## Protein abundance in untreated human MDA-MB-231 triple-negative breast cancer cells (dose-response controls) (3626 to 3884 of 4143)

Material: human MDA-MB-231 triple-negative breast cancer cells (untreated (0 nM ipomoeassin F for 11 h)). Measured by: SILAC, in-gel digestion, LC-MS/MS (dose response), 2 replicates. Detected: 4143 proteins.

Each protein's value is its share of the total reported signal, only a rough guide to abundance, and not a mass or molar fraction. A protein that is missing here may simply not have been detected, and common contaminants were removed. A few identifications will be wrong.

| symbol | accession | name | amount (ppm) | found in |
| --- | --- | --- | --- | --- |
| LAMTOR3 | Q9UHA4 | Ragulator complex protein LAMTOR3 | 1.5 | 2/2 |
| HDDC3 | Q8N4P3 | Guanosine-3',5'-bis(diphosphate) 3'-pyrophosphohydrolase MESH1 | 1.5 | 2/2 |
| SS18 | Q15532 | Protein SSXT | 1.5 | 2/2 |
| NDUFC2 | O95298 | NADH dehydrogenase [ubiquinone] 1 subunit C2 | 1.5 | 1/2 |
| DLG1 | Q12959 | Disks large homolog 1 | 1.5 | 2/2 |
| TRIM21 | P19474 | E3 ubiquitin-protein ligase TRIM21 | 1.5 | 1/2 |
| CDC42BPB | Q9Y5S2 | Serine/threonine-protein kinase MRCK beta | 1.4 | 2/2 |
| DHODH | Q02127 | Dihydroorotate dehydrogenase (quinone), mitochondrial | 1.4 | 2/2 |
| METTL3 | Q86U44 | N(6)-adenosine-methyltransferase catalytic subunit METTL3 | 1.4 | 2/2 |
| MED22 | Q15528 | Mediator of RNA polymerase II transcription subunit 22 | 1.4 | 2/2 |
| YES1/FYN | P07947 | Tyrosine-protein kinase Yes | 1.4 | 1/2 |
| UBE3A | Q05086 | Ubiquitin-protein ligase E3A | 1.4 | 1/2 |
| ARHGEF28 | Q8N1W1 | Rho guanine nucleotide exchange factor 28 | 1.4 | 2/2 |
| KIN | O60870 | DNA/RNA-binding protein KIN17 | 1.4 | 1/2 |
| TUFT1 | Q9NNX1 | Tuftelin | 1.4 | 2/2 |
| TBC1D23 | Q9NUY8 | TBC1 domain family member 23 | 1.4 | 1/2 |
| RIT1 | Q92963 | GTP-binding protein Rit1 | 1.4 | 2/2 |
| UEVLD | Q8IX04 | Ubiquitin-conjugating enzyme E2 variant 3 | 1.4 | 1/2 |
| GALNT4 | Q8N4A0 | Polypeptide N-acetylgalactosaminyltransferase 4 | 1.4 | 1/2 |
| NME6 | O75414 | Nucleoside diphosphate kinase 6 | 1.4 | 2/2 |
| ABCB7 | O75027 | Iron-sulfur clusters transporter ABCB7, mitochondrial | 1.4 | 2/2 |
| OSBPL9 | Q96SU4 | Oxysterol-binding protein-related protein 9 | 1.4 | 1/2 |
| MED8 | Q96G25 | Mediator of RNA polymerase II transcription subunit 8 | 1.4 | 2/2 |
| FAM76B | Q5HYJ3 | Protein FAM76B | 1.4 | 2/2 |
| WDFY3 | Q8IZQ1 | WD repeat and FYVE domain-containing protein 3 | 1.4 | 1/2 |
| TBC1D10B | Q4KMP7 | TBC1 domain family member 10B | 1.4 | 1/2 |
| MEN1 | O00255 | Menin | 1.4 | 1/2 |
| INO80C | Q6PI98 | INO80 complex subunit C | 1.4 | 2/2 |
| HIP1R | O75146 | Huntingtin-interacting protein 1-related protein | 1.4 | 2/2 |
| APLP2 | Q06481 | Amyloid beta precursor like protein 2 | 1.4 | 2/2 |
| GABPA | Q06546 | GA-binding protein alpha chain | 1.4 | 1/2 |
| PHLDB2 | Q86SQ0 | Pleckstrin homology-like domain family B member 2 | 1.3 | 2/2 |
| ALDH5A1 | P51649 | Succinate-semialdehyde dehydrogenase, mitochondrial | 1.3 | 2/2 |
| GPN3 | Q9UHW5 | GPN-loop GTPase 3 | 1.3 | 2/2 |
| GTPBP10 | A4D1E9 | GTP-binding protein 10 | 1.3 | 2/2 |
| PHF14 | O94880 | PHD finger protein 14 | 1.3 | 2/2 |
| EHBP1L1 | Q8N3D4 | EH domain-binding protein 1-like protein 1 | 1.3 | 2/2 |
| PAF1 | Q8N7H5 | RNA polymerase II-associated factor 1 homolog | 1.3 | 1/2 |
| TAMM41 | Q96BW9 | Phosphatidate cytidylyltransferase, mitochondrial | 1.3 | 1/2 |
| ASF1B | Q9NVP2 | Histone chaperone ASF1B | 1.3 | 2/2 |
| CASP4 | P49662 | Caspase-4 | 1.3 | 2/2 |
| SLC1A4 | P43007 | Neutral amino acid transporter A | 1.3 | 1/2 |
| GTF2H4 | Q92759 | General transcription factor IIH subunit 4 | 1.3 | 2/2 |
| SLC25A12 | O75746 | Electrogenic aspartate/glutamate antiporter SLC25A12, mitochondrial | 1.3 | 2/2 |
| COQ9 | O75208 | Ubiquinone biosynthesis protein COQ9, mitochondrial | 1.3 | 2/2 |
| LARS2 | Q15031 | Leucine--tRNA ligase, mitochondrial | 1.3 | 1/2 |
| MPV17L2 | Q567V2 | Mpv17-like protein 2 | 1.3 | 1/2 |
| DNAJB2 | P25686 | DnaJ homolog subfamily B member 2 | 1.3 | 2/2 |
| QSOX2 | Q6ZRP7 | Sulfhydryl oxidase 2 | 1.3 | 1/2 |
| CARD16 | Q5EG05 | Caspase recruitment domain-containing protein 16 | 1.3 | 1/2 |
| ARMC9 | Q7Z3E5 | LisH domain-containing protein ARMC9 | 1.3 | 1/2 |
| BPNT2 | Q9NX62 | Golgi-resident adenosine 3',5'-bisphosphate 3'-phosphatase | 1.3 | 1/2 |
| PHLDA1 | Q8WV24 | Pleckstrin homology-like domain family A member 1 | 1.3 | 2/2 |
| MAP4K4/TNIK | O95819 | Mitogen-activated protein kinase kinase kinase kinase 4 | 1.3 | 2/2 |
| SLC9A6 | Q92581 | Sodium/hydrogen exchanger 6 | 1.3 | 1/2 |
| BRI3BP | Q8WY22 | BRI3-binding protein | 1.3 | 2/2 |
| MALSU1 | Q96EH3 | Mitochondrial assembly of ribosomal large subunit protein 1 | 1.3 | 2/2 |
| METTL5 | Q9NRN9 | rRNA N(6)-adenosine-methyltransferase METTL5 | 1.3 | 1/2 |
| POLR3H | Q9Y535 | DNA-directed RNA polymerase III subunit RPC8 | 1.3 | 1/2 |
| ICMT | O60725 | Protein-S-isoprenylcysteine O-methyltransferase | 1.3 | 1/2 |
| SLC30A9 | Q6PML9 | Proton-coupled zinc antiporter SLC30A9, mitochondrial | 1.3 | 2/2 |
| GATC | O43716 | Glutamyl-tRNA(Gln) amidotransferase subunit C, mitochondrial | 1.3 | 1/2 |
| PTDSS2 | Q9BVG9 | Phosphatidylserine synthase 2 | 1.3 | 1/2 |
| POLR1B | Q9H9Y6 | DNA-directed RNA polymerase I subunit RPA2 | 1.3 | 2/2 |
| YIPF6 | Q96EC8 | Protein YIPF6 | 1.3 | 2/2 |
| ZNF687 | Q8N1G0 | Zinc finger protein 687 | 1.3 | 2/2 |
| SELENOH | Q8IZQ5 | Selenoprotein H | 1.3 | 1/2 |
| CDK2AP1/CDK2AP2 | O14519 | Cyclin-dependent kinase 2-associated protein 1 | 1.3 | 2/2 |
| RNF5 | Q99942 | E3 ubiquitin-protein ligase RNF5 | 1.3 | 2/2 |
| DUSP14 | O95147 | Dual specificity protein phosphatase 14 | 1.2 | 2/2 |
| KIF22 | Q14807 | Kinesin-like protein KIF22 | 1.2 | 1/2 |
| NKIRAS1 | Q9NYS0 | NF-kappa-B inhibitor-interacting Ras-like protein 1 | 1.2 | 1/2 |
| ECT2 | Q9H8V3 | Protein ECT2 | 1.2 | 1/2 |
| ESF1 | Q9H501 | ESF1 homolog | 1.2 | 1/2 |
| TSC1 | Q92574 | Hamartin | 1.2 | 1/2 |
| AXL | P30530 | Tyrosine-protein kinase receptor UFO | 1.2 | 2/2 |
| RAB30 | Q15771 | Ras-related protein Rab-30 | 1.2 | 2/2 |
| PARP12 | Q9H0J9 | Protein mono-ADP-ribosyltransferase PARP12 | 1.2 | 2/2 |
| TMEM179B | Q7Z7N9 | Transmembrane protein 179B | 1.2 | 2/2 |
| SMURF2 | Q9HAU4 | E3 ubiquitin-protein ligase SMURF2 | 1.2 | 1/2 |
| KRAS | P01116 | GTPase KRas | 1.2 | 1/2 |
| MZT1 | Q08AG7 | Mitotic-spindle organizing protein 1 | 1.2 | 2/2 |
| NEDD1 | Q8NHV4 | Protein NEDD1 | 1.2 | 1/2 |
| ASAP1 | Q9ULH1 | Arf-GAP with SH3 domain, ANK repeat and PH domain-containing protein 1 | 1.2 | 1/2 |
| C2orf49 | Q9BVC5 | Ashwin | 1.2 | 1/2 |
| TFB2M | Q9H5Q4 | Dimethyladenosine transferase 2, mitochondrial | 1.2 | 1/2 |
| PTS | Q03393 | 6-pyruvoyl tetrahydrobiopterin synthase | 1.2 | 1/2 |
| TIMP3 | P35625 | Metalloproteinase inhibitor 3 | 1.2 | 2/2 |
| MED27 | Q6P2C8 | Mediator of RNA polymerase II transcription subunit 27 | 1.2 | 1/2 |
| UTP3 | Q9NQZ2 | Something about silencing protein 10 | 1.2 | 1/2 |
| ARMC10 | Q8N2F6 | Armadillo repeat-containing protein 10 | 1.2 | 2/2 |
| PRPF38A | Q8NAV1 | Pre-mRNA-splicing factor 38A | 1.2 | 1/2 |
| GSTM1/GSTM4 | P09488 | Glutathione S-transferase Mu 1 | 1.2 | 2/2 |
| METTL26 | Q96S19 | Methyltransferase-like 26 | 1.2 | 1/2 |
| ABR/BCR | Q12979 | Active breakpoint cluster region-related protein | 1.2 | 1/2 |
| RAB31 | Q13636 | Ras-related protein Rab-31 | 1.2 | 2/2 |
| PLK1 | P53350 | Serine/threonine-protein kinase PLK1 | 1.2 | 1/2 |
| ASF1A | Q9Y294 | Histone chaperone ASF1A | 1.2 | 2/2 |
| ZFYVE16 | Q7Z3T8 | Zinc finger FYVE domain-containing protein 16 | 1.2 | 2/2 |
| TRIP12 | Q14669 | E3 ubiquitin-protein ligase TRIP12 | 1.2 | 2/2 |
| CLCN3 | P51790 | H(+)/Cl(-) exchange transporter 3 | 1.2 | 2/2 |
| MMADHC | Q9H3L0 | Cobalamin trafficking protein CblD | 1.2 | 2/2 |
| CIT | O14578 | Citron Rho-interacting kinase | 1.2 | 2/2 |
| PTPN14 | Q15678 | Tyrosine-protein phosphatase non-receptor type 14 | 1.2 | 1/2 |
| DHX8 | Q14562 | ATP-dependent RNA helicase DHX8 | 1.2 | 2/2 |
| CDC42BPA | Q5VT25 | Serine/threonine-protein kinase MRCK alpha | 1.2 | 2/2 |
| MED15 | Q96RN5 | Mediator of RNA polymerase II transcription subunit 15 | 1.1 | 1/2 |
| EIF1B | O60739 | Eukaryotic translation initiation factor 1b | 1.1 | 2/2 |
| MTFP1 | Q9UDX5 | Mitochondrial fission process protein 1 | 1.1 | 2/2 |
| XIAP | P98170 | E3 ubiquitin-protein ligase XIAP | 1.1 | 2/2 |
| MDC1 | Q14676 | Mediator of DNA damage checkpoint protein 1 | 1.1 | 2/2 |
| ACOX1 | Q15067 | Peroxisomal acyl-coenzyme A oxidase 1 | 1.1 | 2/2 |
| EHMT1 | Q9H9B1 | Histone-lysine N-methyltransferase EHMT1 | 1.1 | 2/2 |
| RIOK2 | Q9BVS4 | Serine/threonine-protein kinase RIO2 | 1.1 | 2/2 |
| SMG8 | Q8ND04 | Nonsense-mediated mRNA decay factor SMG8 | 1.1 | 2/2 |
| SDC4 | P31431 | Syndecan-4 | 1.1 | 2/2 |
| HUS1 | O60921 | Checkpoint protein HUS1 | 1.1 | 2/2 |
| PPP1R9B | Q96SB3 | Neurabin-2 | 1.1 | 2/2 |
| RWDD1 | Q9H446 | RWD domain-containing protein 1 | 1.1 | 2/2 |
| EXOC2 | Q96KP1 | Exocyst complex component 2 | 1.1 | 1/2 |
| HOMER3 | Q9NSC5 | Homer protein homolog 3 | 1.1 | 2/2 |
| FAM111B | Q6SJ93 | Serine protease FAM111B | 1.1 | 1/2 |
| PLEKHA5 | Q9HAU0 | Pleckstrin homology domain-containing family A member 5 | 1.1 | 1/2 |
| FAT1 | Q14517 | Protocadherin Fat 1 | 1.1 | 2/2 |
| MCAT | Q8IVS2 | Malonyl-CoA-acyl carrier protein transacylase, mitochondrial | 1.1 | 1/2 |
| S100A3 | P33764 | Protein S100-A3 | 1.1 | 2/2 |
| MTRR | Q9UBK8 | Methionine synthase reductase | 1.1 | 1/2 |
| PIP4P1 | Q86T03 | Type 1 phosphatidylinositol 4,5-bisphosphate 4-phosphatase | 1.1 | 1/2 |
| ARFGEF2 | Q9Y6D5 | Brefeldin A-inhibited guanine nucleotide-exchange protein 2 | 1.1 | 2/2 |
| PUS7 | Q96PZ0 | Pseudouridylate synthase 7 homolog | 1.1 | 1/2 |
| HSBP1 | O75506 | Heat shock factor-binding protein 1 | 1.1 | 1/2 |
| LRR1 | Q96L50 | Leucine-rich repeat protein 1 | 1.1 | 1/2 |
| TRIP6 | Q15654 | Thyroid receptor-interacting protein 6 | 1.1 | 1/2 |
| ORC4 | O43929 | Origin recognition complex subunit 4 | 1.1 | 2/2 |
| GALNT3 | Q14435 | Polypeptide N-acetylgalactosaminyltransferase 3 | 1.1 | 1/2 |
| STOM | P27105 | Stomatin | 1.1 | 2/2 |
| DIAPH3 | Q9NSV4 | Protein diaphanous homolog 3 | 1.1 | 2/2 |
| HDAC6 | Q9UBN7 | Protein deacetylase HDAC6 | 1.1 | 1/2 |
| MRPS2 | Q9Y399 | Small ribosomal subunit protein uS2m | 1.1 | 2/2 |
| YIF1B | Q5BJH7 | Protein YIF1B | 1.1 | 2/2 |
| NSD2 | O96028 | Histone-lysine N-methyltransferase NSD2 | 1 | 2/2 |
| TRAPPC2L | Q9UL33 | Trafficking protein particle complex subunit 2-like protein | 1 | 2/2 |
| ATRX | P46100 | Transcriptional regulator ATRX | 1 | 2/2 |
| RAB2B | Q8WUD1 | Ras-related protein Rab-2B | 1 | 1/2 |
| CNOT7 | Q9UIV1 | CCR4-NOT transcription complex subunit 7 | 1 | 1/2 |
| RBM19 | Q9Y4C8 | Probable RNA-binding protein 19 | 1 | 1/2 |
| TBPL1 | P62380 | TATA box-binding protein-like 1 | 1 | 1/2 |
| NGLY1 | Q96IV0 | Peptide-N(4)-(N-acetyl-beta-glucosaminyl)asparagine amidase | 1 | 2/2 |
| FMR1 | Q06787 | Fragile X messenger ribonucleoprotein 1 | 1 | 1/2 |
| SLC4A2 | P04920 | Anion exchange protein 2 | 1 | 1/2 |
| CCZ1/CCZ1B | P86791 | Vacuolar fusion protein CCZ1 homolog | 1 | 1/2 |
| PIGR | P01833 | Polymeric immunoglobulin receptor | 1 | 2/2 |
| SCRIB | Q14160 | Protein scribble homolog | 1 | 2/2 |
| TOMM5 | Q8N4H5 | Mitochondrial import receptor subunit TOM5 homolog | 1 | 2/2 |
| STAU2 | Q9NUL3 | Double-stranded RNA-binding protein Staufen homolog 2 | 1 | 2/2 |
| RIOK1 | Q9BRS2 | Serine/threonine-protein kinase RIO1 | 1 | 1/2 |
| PPFIBP1 | Q86W92 | Liprin-beta-1 | 1 | 1/2 |
| MFN2 | O95140 | Mitofusin-2 | 0.98 | 2/2 |
| ZNF511 | Q8NB15 | Zinc finger protein 511 | 0.98 | 2/2 |
| NEDD4 | P46934 | E3 ubiquitin-protein ligase NEDD4 | 0.98 | 1/2 |
| SIRT2 | Q8IXJ6 | NAD-dependent protein deacetylase sirtuin-2 | 0.98 | 2/2 |
| ARGLU1 | Q9NWB6 | Arginine and glutamate-rich protein 1 | 0.98 | 2/2 |
| PRXL2B | Q8TBF2 | Prostamide/prostaglandin F synthase | 0.97 | 2/2 |
| BPHL | Q86WA6 | Serine hydrolase BPHL | 0.97 | 2/2 |
| RFT1 | Q96AA3 | Man(5)GlcNAc(2)-PP-dolichol translocation protein RFT1 | 0.97 | 1/2 |
| MED11 | Q9P086 | Mediator of RNA polymerase II transcription subunit 11 | 0.97 | 1/2 |
| SLC25A46 | Q96AG3 | Mitochondrial outer membrane protein SLC25A46 | 0.96 | 2/2 |
| CHMP7 | Q8WUX9 | Charged multivesicular body protein 7 | 0.96 | 1/2 |
| SLC38A1 | Q9H2H9 | Sodium-coupled neutral amino acid symporter 1 | 0.96 | 1/2 |
| VAMP4 | O75379 | Vesicle-associated membrane protein 4 | 0.95 | 2/2 |
| EXOC6B | Q9Y2D4 | Exocyst complex component 6B | 0.95 | 1/2 |
| GALNT2 | Q10471 | Polypeptide N-acetylgalactosaminyltransferase 2 | 0.95 | 1/2 |
| FAM3A | P98173 | Protein FAM3A | 0.95 | 1/2 |
| PANK4 | Q9NVE7 | 4'-phosphopantetheine phosphatase | 0.94 | 1/2 |
| SLC20A1 | Q8WUM9 | Sodium-dependent phosphate transporter 1 | 0.94 | 1/2 |
| NDUFAB1 | O14561 | Acyl carrier protein, mitochondrial | 0.93 | 1/2 |
| LCLAT1 | Q6UWP7 | Lysocardiolipin acyltransferase 1 | 0.93 | 1/2 |
| KBTBD2 | Q8IY47 | Kelch repeat and BTB domain-containing protein 2 | 0.93 | 1/2 |
| BPGM | P07738 | Bisphosphoglycerate mutase | 0.93 | 2/2 |
| TAF1L/TAF1 | Q8IZX4 | Transcription initiation factor TFIID subunit 1-like | 0.93 | 1/2 |
| ZCCHC8 | Q6NZY4 | Zinc finger CCHC domain-containing protein 8 | 0.92 | 1/2 |
| SCAF11 | Q99590 | Protein SCAF11 | 0.91 | 2/2 |
| PLCE1 | Q9P212 | 1-phosphatidylinositol 4,5-bisphosphate phosphodiesterase epsilon-1 | 0.91 | 2/2 |
| WDR4 | P57081 | tRNA (guanine-N(7)-)-methyltransferase non-catalytic subunit WDR4 | 0.9 | 1/2 |
| CUTC | Q9NTM9 | Copper homeostasis protein cutC homolog | 0.9 | 1/2 |
| NHEJ1 | Q9H9Q4 | Non-homologous end-joining factor 1 | 0.9 | 1/2 |
| DMAC2 | Q9NW81 | Distal membrane-arm assembly complex protein 2 | 0.89 | 2/2 |
| TGFB2 | P61812 | Transforming growth factor beta-2 proprotein | 0.89 | 2/2 |
| BCKDHA | P12694 | 2-oxoisovalerate dehydrogenase subunit alpha, mitochondrial | 0.88 | 1/2 |
| NSMCE1 | Q8WV22 | Non-structural maintenance of chromosomes element 1 homolog | 0.88 | 2/2 |
| MYEF2 | Q9P2K5 | Myelin expression factor 2 | 0.88 | 1/2 |
| SPRY2 | O43597 | Protein sprouty homolog 2 | 0.87 | 2/2 |
| UBR2 | Q8IWV8 | E3 ubiquitin-protein ligase UBR2 | 0.87 | 1/2 |
| SLBP | Q14493 | Histone RNA hairpin-binding protein | 0.87 | 1/2 |
| ADO | Q96SZ5 | 2-aminoethanethiol dioxygenase | 0.86 | 1/2 |
| PTTG1/PTTG2 | O95997 | Securin | 0.86 | 1/2 |
| MED14 | O60244 | Mediator of RNA polymerase II transcription subunit 14 | 0.86 | 1/2 |
| LAMB2 | P55268 | Laminin subunit beta-2 | 0.85 | 2/2 |
| RYBP | Q8N488 | RING1 and YY1-binding protein | 0.85 | 2/2 |
| POM121/POM121C/POMZP3 | Q96HA1 | Nuclear envelope pore membrane protein POM 121 | 0.85 | 2/2 |
| ANKRD17 | O75179 | Ankyrin repeat domain-containing protein 17 | 0.84 | 2/2 |
| CALCOCO2 | Q13137 | Calcium-binding and coiled-coil domain-containing protein 2 | 0.84 | 1/2 |
| ARHGEF12 | Q9NZN5 | Rho guanine nucleotide exchange factor 12 | 0.84 | 1/2 |
| PARN | O95453 | Poly(A)-specific ribonuclease PARN | 0.83 | 1/2 |
| AHR | P35869 | Aryl hydrocarbon receptor | 0.82 | 1/2 |
| DDX52 | Q9Y2R4 | Probable ATP-dependent RNA helicase DDX52 | 0.82 | 1/2 |
| ARHGEF7/ARHGEF6 | Q14155 | Rho guanine nucleotide exchange factor 7 | 0.82 | 1/2 |
| EIF2AK4 | Q9P2K8 | eIF-2-alpha kinase GCN2 | 0.82 | 1/2 |
| HOOK3 | Q86VS8 | Protein Hook homolog 3 | 0.82 | 1/2 |
| RNF220 | Q5VTB9 | E3 ubiquitin-protein ligase RNF220 | 0.82 | 1/2 |
| LYRM2 | Q9NU23 | LYR motif-containing protein 2 | 0.82 | 2/2 |
| LAMC1 | P11047 | Laminin subunit gamma-1 | 0.82 | 2/2 |
| ZMYND8 | Q9ULU4 | MYND-type zinc finger-containing chromatin reader ZMYND8 | 0.81 | 2/2 |
| ABHD5 | Q8WTS1 | 1-acylglycerol-3-phosphate O-acyltransferase ABHD5 | 0.81 | 1/2 |
| TXNL4A | P83876 | Thioredoxin-like protein 4A | 0.81 | 2/2 |
| FNBP4 | Q8N3X1 | Formin-binding protein 4 | 0.8 | 2/2 |
| MPG | P29372 | DNA-3-methyladenine glycosylase | 0.8 | 2/2 |
| PTPMT1 | Q8WUK0 | Phosphatidylglycerophosphatase and protein-tyrosine phosphatase 1 | 0.8 | 1/2 |
| AFDN | P55196 | Afadin | 0.8 | 1/2 |
| CAV2 | P51636 | Caveolin-2 | 0.8 | 2/2 |
| SNX4 | O95219 | Sorting nexin-4 | 0.79 | 2/2 |
| SLC33A1 | O00400 | Acetyl-coenzyme A transporter 1 | 0.79 | 1/2 |
| NAGA | P17050 | Alpha-N-acetylgalactosaminidase | 0.79 | 1/2 |
| C5orf22 | Q49AR2 | UPF0489 protein C5orf22 | 0.78 | 1/2 |
| DNAL1 | Q4LDG9 | Dynein axonemal light chain 1 | 0.78 | 2/2 |
| ORC5 | O43913 | Origin recognition complex subunit 5 | 0.78 | 1/2 |
| EHMT2 | Q96KQ7 | Histone-lysine N-methyltransferase EHMT2 | 0.77 | 1/2 |
| GNPDA2 | Q8TDQ7 | Glucosamine-6-phosphate deaminase 2 | 0.77 | 1/2 |
| ZNF330 | Q9Y3S2 | Zinc finger protein 330 | 0.77 | 1/2 |
| SLC27A1 | Q6PCB7 | Long-chain fatty acid transport protein 1 | 0.76 | 2/2 |
| ARK2N | Q96B23 | Protein ARK2N | 0.76 | 1/2 |
| GCLC | P48506 | Glutamate--cysteine ligase catalytic subunit | 0.76 | 1/2 |
| RNF14 | Q9UBS8 | E3 ubiquitin-protein ligase RNF14 | 0.76 | 1/2 |
| S100A8 | P05109 | Protein S100-A8 | 0.76 | 2/2 |
| GLYR1 | Q49A26 | Cytokine-like nuclear factor N-PAC | 0.75 | 1/2 |
| TMEM115 | Q12893 | Transmembrane protein 115 | 0.75 | 1/2 |
| NBAS | A2RRP1 | NBAS subunit of NRZ tethering complex | 0.75 | 1/2 |
| UPF3B | Q9BZI7 | Regulator of nonsense transcripts 3B | 0.75 | 2/2 |
| TBC1D9B | Q66K14 | TBC1 domain family member 9B | 0.74 | 1/2 |
| FOXJ3 | Q9UPW0 | Forkhead box protein J3 | 0.74 | 2/2 |
| ADPGK | Q9BRR6 | ADP-dependent glucokinase | 0.74 | 1/2 |
| RBM27 | Q9P2N5 | RNA-binding protein 27 | 0.74 | 1/2 |
| BIRC5 | O15392 | Baculoviral IAP repeat-containing protein 5 | 0.74 | 1/2 |
| VCPIP1 | Q96JH7 | Deubiquitinating protein VCPIP1 | 0.73 | 1/2 |
| WIPI1 | Q5MNZ9 | WD repeat domain phosphoinositide-interacting protein 1 | 0.73 | 1/2 |
| TACSTD2 | P09758 | Tumor-associated calcium signal transducer 2 | 0.73 | 2/2 |
| NOL11 | Q9H8H0 | Nucleolar protein 11 | 0.73 | 1/2 |
| ATP6V0A2 | Q9Y487 | V-type proton ATPase 116 kDa subunit a 2 | 0.72 | 2/2 |
| FLCN | Q8NFG4 | Folliculin | 0.72 | 2/2 |
| CNOT1 | A5YKK6 | CCR4-NOT transcription complex subunit 1 | 0.72 | 1/2 |
| MTMR1 | Q13613 | Phosphatidylinositol-3-phosphate phosphatase MTMR1 | 0.71 | 1/2 |
| DUS3L | Q96G46 | tRNA-dihydrouridine(47) synthase [NAD(P)(+)]-like | 0.71 | 1/2 |
| TONSL | Q96HA7 | Tonsoku-like protein | 0.71 | 2/2 |
| SPDL1 | Q96EA4 | Protein Spindly | 0.7 | 2/2 |
| THNSL1 | Q8IYQ7 | Threonine synthase-like 1 | 0.7 | 1/2 |
| HMCES | Q96FZ2 | Abasic site processing protein HMCES | 0.7 | 1/2 |
| DDX49 | Q9Y6V7 | Probable ATP-dependent RNA helicase DDX49 | 0.7 | 1/2 |
| RND3 | P61587 | Rho-related GTP-binding protein RhoE | 0.7 | 2/2 |
| SEMA7A | O75326 | Semaphorin-7A | 0.7 | 1/2 |